## Escherichia coli yiaG Uncharacterized HTH-type transcriptional regulator YiaG [P0A9V5]

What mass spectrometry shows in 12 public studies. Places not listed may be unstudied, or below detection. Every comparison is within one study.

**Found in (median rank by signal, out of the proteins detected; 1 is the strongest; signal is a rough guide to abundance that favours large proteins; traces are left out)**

* cultured cells	no. 1700 of 2700 (4 studies, 1200 to 1900)
* biofilm	no. 1600 of 2400 (1 study)

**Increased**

* editing-deficient IleRS vs wild-type IleRS, both with clpB deletion and norvaline added — Escherichia coli K-12 cells — quantified only in ed dclpB Nva (n=4)
* human serum vs RPMI medium, 2 h — Escherichia coli clinical strain MS14384 cells — 1.5× (n=6)
* nanopillar surface NW-850-5 vs smooth titanium control surface — Escherichia coli K12 cells recovered from titanium discs after 24 h — 2.6× (n=3)
* fur deletion vs wild type, anaerobic growth — uropathogenic Escherichia coli CFT073 cells grown in MOPS glucose minimal medium — 2.8× (n=3)
* aerobic vs anaerobic growth, wild type — Escherichia coli K-12 MG1655 cells grown in MOPS glucose minimal medium — 3.6× (n=3)
* lon E240K suppressor vs rnpA49 parent, both at 30 C — Escherichia coli K-12 MG1655 cultures — 4.2× (n=2)
* lon E240K suppressor vs rnpA49 parent, both at 40 C — Escherichia coli K-12 MG1655 cultures — 2.7× (n=2)

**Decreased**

* fur deletion vs wild type, anaerobic growth — Escherichia coli K-12 MG1655 cells grown in MOPS glucose minimal medium — 3.5× (n=3)
* K4M* strain vs K4e parental strain — engineered formatotrophic Escherichia coli K4 strains — quantified only in K4e parent (n=3)
* evolved K4Me1 vs K4e parental strain — engineered formatotrophic Escherichia coli K4 strains — quantified only in K4e parent (n=3)
* evolved K4Me2 vs K4e parental strain — engineered formatotrophic Escherichia coli K4 strains — quantified only in K4e parent (n=3)
* tsp deletion vs wild type — Escherichia coli K-12 MG1655 cells in late stationary phase LB culture — 3.7× (n=3)